## Arabidopsis thaliana FKBP15-2 (Peptidyl-prolyl cis-trans isomerase FKBP15-2)

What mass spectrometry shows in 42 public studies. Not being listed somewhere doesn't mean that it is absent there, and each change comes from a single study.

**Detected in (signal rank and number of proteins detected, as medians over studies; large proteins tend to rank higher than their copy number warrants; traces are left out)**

mature pollen: no. 440 of 3700 (1 study)
cultured cells: no. 840 of 3500 (3 studies, 450 to 2200)
leaf: no. 800 of 3100 (5 studies, 500 to 2000)
cell suspension culture: no. 1100 of 4800 (1 study)
rosette: no. 1000 of 4000 (2 studies, 740 to 1300)
seedling: no. 1200 of 4700 (13 studies, middle half 920 to 1500)
root: no. 1400 of 5700 (6 studies, 500 to 3000)
embryo: no. 850 of 1900 (1 study)
dry seed: no. 1200 of 2800 (1 study)
shoot: no. 1600 of 5200 (4 studies, 920 to 3600)
whole plant: no. 1700 of 4800 (4 studies, 520 to 2800)
seed: no. 3000 of 7800 (1 study)

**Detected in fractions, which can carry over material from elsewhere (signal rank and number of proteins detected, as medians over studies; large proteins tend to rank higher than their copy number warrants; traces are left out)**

cell suspension culture, soluble fraction: no. 890 of 6000 (1 study)
hypocotyl, cytosol: no. 680 of 2900 (1 study)
seed, monosomes: no. 1500 of 6300 (1 study)

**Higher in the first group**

seeds of Arabidopsis thaliana Col-0 | 48 h vs 26 h after imbibition | 2-fold (n=3)
seeds of Arabidopsis thaliana Col-0 | 72 h vs 48 h after imbibition | 2.3-fold (n=3)
seeds of Arabidopsis thaliana accession Cvi-0 | imbibed (48 h) vs after-ripened seeds, monosomal fraction | 2-fold (n=3)
seeds of Arabidopsis thaliana accession Cvi-0 vs seeds of Arabidopsis thaliana accession Col-0 | Cvi-0 vs Col-0, imbibed seeds, monosomal fraction | 2-fold (n=3)

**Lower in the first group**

6-day-old Arabidopsis thaliana gun1-102 mutant seedlings | lincomycin vs untreated, in gun1-102 mutant | 2.2-fold (n=3)
Arabidopsis thaliana Col-0 plants | carbon starvation vs control with carbon | 1.7-fold (n=4)

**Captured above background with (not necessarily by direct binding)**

roots of 3-week-old Arabidopsis thaliana seedlings | 5PCP-InsP5 bead pull-down vs control beads | quantified only in InsP7 analog beads (n=2)